Title: rrs1 – Ribosome biogenesis regulatory protein in Danio rerio [Q7SX91]

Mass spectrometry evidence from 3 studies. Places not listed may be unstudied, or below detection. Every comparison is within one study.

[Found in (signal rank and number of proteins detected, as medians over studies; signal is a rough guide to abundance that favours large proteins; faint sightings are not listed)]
  liver  #1800 of 5200 (1 study)
  larval trunk  #2500 of 5700 (1 study)
  PAC2 cells  #3500 of 6400 (1 study)